Tyr-Arg

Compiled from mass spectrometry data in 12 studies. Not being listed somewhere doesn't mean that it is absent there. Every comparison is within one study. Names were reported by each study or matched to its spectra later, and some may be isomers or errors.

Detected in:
  liver (Mus musculus) — 2 studies
  whole animal (Caenorhabditis elegans) — 1 study
  larva (Danio rerio) — 1 study
  liver (Homo sapiens) — 1 study
  jejunum lumen (Homo sapiens) — 1 study
  HOG cells (Homo sapiens) — 1 study
  neutrophils (Homo sapiens) — 1 study
  IMR-90 cells (Homo sapiens) — 1 study
  cecal contents (Mus musculus) — 1 study
  cecal contents (Mus musculus with Eggerthella lenta) — 1 study
  large intestine contents (Mus musculus) — 1 study
  large intestine contents (Mus musculus with Eggerthella lenta) — 1 study
  small intestine contents (Mus musculus) — 1 study
  small intestine contents (Mus musculus with Eggerthella lenta) — 1 study
  adult female worms (Schistosoma mansoni) — 1 study
  small intestine lumen (microbial community with Homo sapiens) — 1 study
  stool (microbial community with Homo sapiens) — 1 study

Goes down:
  whole 7-day-old zebrafish larvae | ndufs2-/- vs wild type | 2.1× (n=3)
  neutrophils isolated from human blood | severe vs mild COVID-19 | 1.9× (n=26)